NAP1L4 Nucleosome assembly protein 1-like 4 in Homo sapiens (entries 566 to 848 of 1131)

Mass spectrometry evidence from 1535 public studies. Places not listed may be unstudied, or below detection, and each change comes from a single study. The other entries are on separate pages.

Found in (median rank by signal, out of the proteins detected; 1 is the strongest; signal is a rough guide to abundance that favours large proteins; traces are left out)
gingival crevicular fluid (Homo sapiens with microbial community) [no. 720 of 2500 (1 study)]
DU145 cells [no. 1200 of 6200 (2 studies, 950 to 1300)]
brain parenchyma [no. 350 of 570 (1 study)]
HEL92.1.7 cells [no. 1100 of 5800 (1 study)]
epidermal keratinocytes [no. 790 of 2900 (3 studies, 580 to 1500)]
tear fluid [no. 760 of 2700 (6 studies, 330 to 880)]
Hs 578T cells [no. 1100 of 5600 (2 studies, 760 to 1400)]
A549-hACE2 cells [no. 1200 of 6700 (1 study)]
skeletal muscle myotubes [no. 860 of 3400 (2 studies, 700 to 1000)]
organotypic epidermis [no. 1200 of 6700 (1 study)]
brown adipocytes [no. 820 of 3100 (1 study)]
placental villi (Homo sapiens with Zika virus) [no. 840 of 3200 (1 study)]
exocrine pancreas parenchyma [no. 740 of 2500 (1 study)]
WI-38 cells [no. 750 of 2500 (1 study)]
naive B cells [no. 850 of 3300 (2 studies, 790 to 920)]
TIG-3 cells [no. 1200 of 6700 (1 study)]
thoracic aorta [no. 1200 of 6800 (1 study)]
Caki-2 cells [no. 850 of 3300 (1 study)]
MCF-7 cells [no. 970 of 4200 (36 studies, middle half 770 to 1100)]
thyroid gland [no. 940 of 4000 (3 studies, 860 to 1000)]
cerebellar cortex [no. 510 of 1100 (2 studies, 300 to 710)]
esophageal epithelium [no. 750 of 2500 (1 study)]
jejunal enterocytes [no. 1200 of 6200 (1 study)]
type 1 skeletal muscle fibers [no. 650 of 1900 (1 study)]
lung tumor [no. 1000 of 4700 (5 studies, 790 to 1400)]
pelvis [no. 1100 of 5400 (1 study)]
pancreatic stellate cells [no. 770 of 2600 (2 studies, 600 to 940)]
SUIT-2 cells [no. 720 of 2300 (2 studies, 660 to 780)]
HK-2 cells [no. 1000 of 4600 (2 studies, 420 to 1600)]
LNCaP-abl cells [no. 650 of 1900 (1 study)]
occipital cortex [no. 940 of 3800 (1 study)]
NCI-H292 cells [no. 680 of 2000 (1 study)]
HEK293T cells (Homo sapiens with Human immunodeficiency virus 2) [no. 430 of 820 (1 study)]
premotor cortex [no. 920 of 3700 (1 study)]
Huh7 cells (Homo sapiens with Severe acute respiratory syndrome coronavirus 2) [no. 1200 of 5900 (2 studies, 430 to 1900)]
H1792 cells [no. 820 of 2900 (1 study)]
skeletal muscle [no. 700 of 2100 (17 studies, middle half 490 to 820)]
dental pulp [no. 450 of 870 (1 study)]
lentoid bodies [no. 1400 of 8700 (1 study)]
HFFF-TERT fibroblasts (Homo sapiens with human cytomegalovirus) [no. 1200 of 5800 (1 study)]
testicular peritubular cells [no. 780 of 2600 (2 studies, 760 to 790)]
spinal cord [no. 440 of 820 (1 study)]
iPSC-derived endothelial cells [no. 1300 of 6700 (1 study)]
IMR-90 cells [no. 1300 of 7500 (1 study)]
femoral artery [no. 940 of 3600 (1 study)]
aortic smooth muscle cells [no. 1100 of 5300 (1 study)]
NB1 cells [no. 1400 of 8300 (2 studies, 720 to 2100)]
triple-negative breast cancer cells [no. 740 of 2300 (1 study)]
microglia [no. 1300 of 7200 (1 study)]
Caco-2 cells [no. 1000 of 4500 (7 studies, 640 to 1100)]
AML blasts [no. 1200 of 5800 (2 studies, 1000 to 1400)]
parietal cortex [no. 950 of 3700 (1 study)]
temporal lobe [no. 960 of 3800 (1 study)]
colorectal tumor [no. 1000 of 4000 (5 studies, 730 to 1200)]
NCI-H2030 cells [no. 1200 of 5600 (2 studies, 1000 to 1300)]
vertebra [no. 1200 of 5700 (1 study)]
H1975 cells [no. 860 of 3000 (1 study)]
brainstem organoids [no. 860 of 3000 (1 study)]
tonsil [no. 950 of 3600 (2 studies, 730 to 1200)]
prostate tumor xenograft [no. 610 of 1500 (1 study)]
pancreatic tumor epithelium [no. 890 of 3200 (1 study)]
SCC61 cells [no. 910 of 3300 (1 study)]
pelvis bone marrow [no. 1200 of 5500 (1 study)]
ascending colon [no. 760 of 2300 (1 study)]
kidney tubular epithelial cells [no. 1500 of 9200 (1 study)]
placental villi [no. 910 of 3200 (1 study)]
LN-18 cells [no. 760 of 2300 (1 study)]
differentiated neurons [no. 910 of 3200 (1 study)]
ACHN cells [no. 940 of 3400 (1 study)]
pancreatic ductal adenocarcinoma xenograft (Homo sapiens with Mus musculus) [no. 850 of 2800 (1 study)]
epidermis of skin equivalent [no. 970 of 3700 (1 study)]
U-87 MG cells [no. 1200 of 5200 (4 studies, 500 to 1500)]
pancreatic stroma [no. 720 of 2000 (1 study)]
muscle-tendon tissue [no. 880 of 3000 (1 study)]
right ventricle myocardium [no. 830 of 2600 (1 study)]
pancreatic tumor stroma [no. 710 of 1900 (1 study)]
bladder cancer cell lines [no. 1100 of 4900 (1 study)]
blood platelets [no. 710 of 1900 (3 studies, 330 to 910)]
T-REx-293 cells [no. 1400 of 7100 (2 studies, 1200 to 1600)]
NIH:OVCAR-3 cells [no. 1100 of 4900 (1 study)]
HaCaT cells (Homo sapiens with Human alphaherpesvirus 1) [no. 1200 of 5800 (1 study)]
motor cortex [no. 900 of 3000 (1 study)]
SU.86.86 cells [no. 1500 of 7900 (1 study)]
293T cells [no. 1200 of 5400 (2 studies, 840 to 1600)]
honeycomb cyst airway [no. 970 of 3500 (1 study)]
myotubes [no. 820 of 2500 (3 studies, 670 to 1000)]
MDA-MB-468 cells [no. 1200 of 5600 (5 studies, 910 to 2000)]
mammary epithelial and breast cancer cell lines [no. 1100 of 4300 (1 study)]
placenta barrier model [no. 1400 of 7000 (1 study)]
endothelial cells [no. 1100 of 4300 (1 study)]
H460 cells [no. 1100 of 4800 (2 studies, 690 to 1600)]
neutrophils [no. 890 of 2900 (5 studies, 540 to 1500)]
HEK293T cells (Homo sapiens with Severe acute respiratory syndrome coronavirus 2) [no. 1200 of 5200 (1 study)]
ocular surface [no. 660 of 1600 (1 study)]
2102Ep cells [no. 940 of 3200 (1 study)]
prostate [no. 840 of 2500 (3 studies, 750 to 1200)]
foreskin fibroblasts [no. 910 of 3000 (3 studies, 540 to 1500)]
kidney tubulointerstitium [no. 1400 of 6800 (1 study)]
air-liquid interface bronchial epithelial cultures (Homo sapiens with Rhinovirus C) [no. 730 of 1900 (1 study)]
heart [no. 880 of 2800 (5 studies, 460 to 1200)]
astrocytes (Homo sapiens with Human immunodeficiency virus 1 with Severe acute respiratory syndrome coronavirus 2) [no. 1300 of 5600 (1 study)]
monocyte-derived macrophages [no. 1300 of 5700 (7 studies, 650 to 2800)]
HPAC cells [no. 820 of 2400 (3 studies, 650 to 870)]
UM-UC-3 cells [no. 1100 of 4100 (2 studies, 910 to 1300)]
bone marrow mesenchymal stem cells [no. 1100 of 4000 (3 studies, 660 to 1300)]
PNT1A cells [no. 1200 of 5300 (1 study)]
exocrine pancreas [no. 1300 of 5800 (2 studies, 1200 to 1300)]
Calu-3 cells [no. 1500 of 7400 (2 studies, 810 to 2100)]
OSU-CLL cells [no. 490 of 840 (1 study)]
OCI cells [no. 910 of 2900 (1 study)]
monocytes [no. 910 of 2900 (4 studies, 530 to 1000)]
skeletal muscle fibers [no. 790 of 2200 (7 studies, 370 to 1300)]
intestine [no. 820 of 2400 (2 studies, 490 to 1200)]
RT-112 cells [no. 860 of 2600 (2 studies, 690 to 1000)]
JHOC-5 cells [no. 1400 of 6900 (2 studies, 1100 to 1700)]
colon mucosa [no. 1000 of 3700 (4 studies, 930 to 1100)]
olfactory bulb [no. 940 of 3000 (2 studies, 710 to 1200)]
HPAF-II cells [no. 890 of 2700 (3 studies, 720 to 1300)]
limbal epithelial stem cells [no. 1100 of 4100 (1 study)]
osteoblasts [no. 1500 of 7100 (1 study)]
Ewing sarcoma xenograft tumors (Homo sapiens with Mus musculus) [no. 1300 of 5600 (1 study)]
podocytes [no. 890 of 2700 (2 studies, 450 to 1300)]
THP-1 cells (Homo sapiens with Mycobacterium marinum) [no. 960 of 3100 (1 study)]
iris [no. 910 of 2800 (1 study)]
intestinal organoid monolayers (Homo sapiens with microbial community) [no. 1400 of 6300 (1 study)]
subcutaneous adipose tissue [no. 970 of 3100 (4 studies, 800 to 1400)]
PL45 cells [no. 870 of 2500 (1 study)]
Huh7 cells (Homo sapiens with Dengue virus) [no. 750 of 1800 (1 study)]
skull bone marrow [no. 1200 of 4300 (1 study)]
teratoma [no. 1000 of 3400 (1 study)]
maternal-fetal contact region [no. 620 of 1200 (1 study)]
carotid atherosclerotic plaque [no. 980 of 3000 (2 studies, 640 to 1300)]
ovary [no. 1100 of 3600 (2 studies)]
primary hepatocytes [no. 1300 of 5400 (2 studies, 950 to 1700)]
K029A cells [no. 1400 of 6600 (1 study)]
bone marrow leukemic blasts [no. 830 of 2200 (1 study)]
blood [no. 550 of 950 (3 studies, 290 to 1900)]
A673 cells [no. 1400 of 5900 (2 studies, 1100 to 1700)]
HEL cells [no. 1300 of 5500 (1 study)]
bronchoalveolar lavage fluid [no. 540 of 910 (3 studies, 450 to 880)]
prefrontal cortex [no. 730 of 1600 (3 studies, 410 to 1300)]
MCF7-TR cells [no. 640 of 1300 (1 study)]
293T cells (Homo sapiens with Severe acute respiratory syndrome coronavirus 2) [no. 1600 of 7600 (1 study)]
skin-derived mast cells [no. 1200 of 4100 (1 study)]
C-28/I2 cells [no. 1100 of 3800 (1 study)]
mesenchymal stem cells [no. 1300 of 4800 (4 studies, 410 to 4200)]
white matter [no. 920 of 2600 (5 studies, 740 to 1100)]
brainstem [no. 1200 of 4000 (1 study)]
NCI-H1568 cells [no. 1500 of 7200 (1 study)]
VM-Cub-1 cells [no. 890 of 2400 (1 study)]
KYSE-270 cells [no. 1700 of 8300 (1 study)]
skull [no. 1200 of 4200 (2 studies, 1000 to 1300)]
SCaBER cells [no. 1300 of 5400 (1 study)]
B cells [no. 980 of 2900 (3 studies, 390 to 2700)]
dermal interstitial fluid [no. 660 of 1300 (1 study)]
Purkinje cells [no. 1100 of 3400 (1 study)]
OMM2.3 cells [no. 1100 of 3300 (1 study)]
mesangial cells [no. 1500 of 6800 (1 study)]
urothelial tumor cells [no. 1100 of 3700 (1 study)]
pancreas [no. 1100 of 3600 (6 studies, 900 to 2600)]
SU-DIPGXIII cells [no. 950 of 2600 (1 study)]
kidney [no. 1000 of 3100 (8 studies, middle half 970 to 1200)]
menstrual blood-derived mesenchymal stem cells [no. 670 of 1300 (1 study)]
MKN cells [no. 890 of 2200 (1 study)]
monocytes (Homo sapiens with Zika virus) [no. 1000 of 2800 (1 study)]
NCI-H838 cells [no. 1100 of 3100 (1 study)]
HPDE cells [no. 950 of 2500 (1 study)]
cytotrophoblast progenitor cells [no. 1000 of 2900 (1 study)]
small airway [no. 970 of 2600 (1 study)]
Huh7 cells (Homo sapiens with SARS coronavirus) [no. 1500 of 6500 (1 study)]
NCH82 cells [no. 970 of 2600 (1 study)]
endometrium [no. 1200 of 4000 (1 study)]
epithelial cells [no. 1000 of 2900 (1 study)]
KM12 cells [no. 1400 of 5500 (2 studies, 980 to 1900)]
ovarian clear cell carcinoma cells [no. 1500 of 6100 (1 study)]
infrarenal aorta [no. 930 of 2300 (1 study)]
gingiva [no. 740 of 1400 (1 study)]
NCI-H23 cells [no. 1400 of 5400 (2 studies, 1300 to 1600)]
JSQ-3 cells [no. 1100 of 3300 (1 study)]
SQ20B cells [no. 1100 of 3200 (1 study)]
cervical squamous cell carcinoma cells [no. 1600 of 6300 (1 study)]
cardiac fibroblasts [no. 1100 of 3200 (2 studies)]
embryo [no. 680 of 1200 (1 study)]
uterosacral ligament [no. 580 of 870 (1 study)]
UMRC-2 cells [no. 960 of 2400 (1 study)]
SF188 cells [no. 1000 of 2800 (1 study)]
BxPC-3 cells [no. 1100 of 3300 (3 studies, 860 to 1200)]
NCI-H929 cells [no. 1800 of 8500 (1 study)]
blood serum [no. 720 of 1300 (1 study)]
urothelial tumoroids [no. 1200 of 3800 (1 study)]
MDA-MB-435 cells [no. 900 of 2000 (1 study)]
intervertebral disc [no. 740 of 1400 (1 study)]
vertebra bone marrow [no. 1500 of 5400 (1 study)]
cultured adipocytes [no. 1600 of 6000 (1 study)]
fibroblasts (Homo sapiens with Murine respirovirus) [no. 1700 of 7300 (1 study)]
OECM-1 cells [no. 1600 of 6700 (1 study)]
acute myeloid leukemia cells [no. 1300 of 4300 (1 study)]
duodenum [no. 740 of 1300 (2 studies, 560 to 920)]
CaOV3 cells [no. 1400 of 5000 (1 study)]
bone marrow plasma cells [no. 1400 of 4900 (2 studies, 380 to 2500)]
kidney cortex [no. 1100 of 3100 (3 studies, 450 to 1400)]
ileum [no. 1200 of 3500 (1 study)]
HFE145 cells [no. 1000 of 2400 (1 study)]
heart left ventricle [no. 1100 of 3100 (5 studies, 600 to 1600)]
glioblastoma primary cells [no. 1200 of 3200 (1 study)]
fibroblastic foci [no. 1100 of 2700 (1 study)]
dentate gyrus [no. 1500 of 4900 (1 study)]
cartilage chondrocytes [no. 1200 of 3100 (1 study)]
olfactory mucosa [no. 1200 of 3300 (1 study)]
3D intestinal model [no. 690 of 1100 (1 study)]
CFPAC-1 cells [no. 980 of 2200 (2 studies, 880 to 1100)]
adrenal medulla [no. 1000 of 2400 (1 study)]
renal proximal tubular epithelial cells (Homo sapiens with BK polyomavirus) [no. 1800 of 7500 (1 study)]
MKN45 cells [no. 1000 of 2400 (1 study)]
BT-549 cells [no. 1600 of 5900 (4 studies, 900 to 2500)]
SW1710 cells [no. 1100 of 2500 (1 study)]
pancreatic ductal adenocarcinoma cells [no. 810 of 1400 (1 study)]
Huh7 cells (Homo sapiens with MERS coronavirus) [no. 1800 of 6900 (1 study)]
ACH-3P cells [no. 1100 of 2600 (1 study)]
gastric cancer cell lines [no. 1900 of 7500 (1 study)]
intervertebral disc (Homo sapiens with Mycobacterium tuberculosis) [no. 810 of 1400 (1 study)]
THP-1 macrophages (Homo sapiens with Vaccinia virus) [no. 1800 of 7200 (1 study)]
lymph node [no. 980 of 2000 (1 study)]
gastric tumor stroma [no. 860 of 1500 (1 study)]
renal proximal tubular epithelial cells [no. 1900 of 7500 (1 study)]
synovial membrane [no. 1800 of 7000 (1 study)]
sperm [no. 1500 of 5000 (5 studies, 950 to 2000)]
blood neutrophils [no. 1400 of 4000 (7 studies, 940 to 1600)]
placenta [no. 880 of 1600 (3 studies, 810 to 970)]
cardiac microtissue [no. 1300 of 3300 (1 study)]
C-33 A cells [no. 820 of 1400 (1 study)]
BT12 cells [no. 1100 of 2400 (1 study)]
visceral adipose tissue [no. 1100 of 2400 (2 studies, 860 to 1300)]
low-density neutrophils [no. 1300 of 3200 (1 study)]
circulating osteoprogenitor cells [no. 1200 of 2900 (1 study)]
urothelial cells [no. 1900 of 7500 (1 study)]
SGBS preadipocytes [no. 1200 of 2600 (1 study)]
SiHa cells (Homo sapiens with Human papillomavirus type 16) [no. 1400 of 3900 (1 study)]
epiretinal membrane [no. 770 of 1200 (1 study)]
semen [no. 970 of 1800 (1 study)]
liver [no. 1600 of 4700 (21 studies, middle half 1400 to 2000)]
stem cell-derived cerebral organoids [no. 1700 of 5600 (1 study)]
HepaRG cells [no. 1100 of 2200 (3 studies, 1100 to 1200)]
urine [no. 1100 of 2000 (3 studies, 620 to 1400)]
thyroid [no. 1100 of 1900 (2 studies, 860 to 1200)]
JJN-3 cells [no. 2200 of 8400 (1 study)]
mature monocyte-derived dendritic cells [no. 1500 of 3800 (1 study)]
myospheres [no. 1200 of 2500 (1 study)]
liver spheroids [no. 1900 of 5900 (1 study)]
endometrial stromal cells [no. 860 of 1300 (1 study)]
white blood cells [no. 1100 of 2100 (2 studies, 300 to 1900)]
intermediate monocytes [no. 1600 of 4100 (1 study)]
ovarian carcinoma [no. 1600 of 4400 (1 study)]
MDA-MB-231-LM2 cells [no. 1800 of 5600 (1 study)]
451Lu cells [no. 1500 of 4000 (1 study)]
urothelial cells (Homo sapiens with BK polyomavirus) [no. 2100 of 7500 (1 study)]
craniopharyngioma [no. 1500 of 3600 (1 study)]
anus [no. 1200 of 2600 (1 study)]
seminal vesicle [no. 1100 of 1800 (1 study)]
uterine fluid [no. 1300 of 2400 (1 study)]
sputum [no. 1200 of 2200 (2 studies, 1000 to 1400)]
HBLAK cells [no. 1300 of 2400 (1 study)]
monocyte-derived dendritic cells [no. 1200 of 2100 (1 study)]
hepatocyte spheroids [no. 1500 of 3200 (3 studies, 1400 to 1500)]
epithelium overlying fibroblastic foci [no. 1300 of 2500 (1 study)]
breast cell lines [no. 1300 of 2300 (1 study)]
paraganglioma [no. 1500 of 3500 (1 study)]
HSC-6 cells [no. 1500 of 3200 (1 study)]
monocyte-derived mature dendritic cells (Homo sapiens with Human alphaherpesvirus 2) [no. 1600 of 3900 (1 study)]
mural thrombus [no. 1100 of 1700 (1 study)]
chorionic villi [no. 1000 of 1500 (1 study)]
TEX cells [no. 2200 of 6800 (1 study)]
mature monocyte-derived dendritic cells (Homo sapiens with human herpesvirus 2) [no. 1700 of 3800 (1 study)]
CuFi-5 cells [no. 1600 of 3700 (1 study)]
BPH1 cells [no. 1100 of 1600 (1 study)]
trigeminal ganglion [no. 1300 of 2300 (1 study)]
skin mast cells [no. 1500 of 2900 (1 study)]
NCI-H1650 cells [no. 1600 of 3300 (1 study)]
NUGC-4 cells [no. 1300 of 2300 (1 study)]
amniotic fluid cells [no. 1400 of 2700 (1 study)]
monocyte-derived mature dendritic cells [no. 1700 of 3900 (1 study)]
HFF cells infected with parasites (Toxoplasma gondii with Homo sapiens) [no. 1700 of 4000 (1 study)]
lung alveoli [no. 1100 of 1700 (1 study)]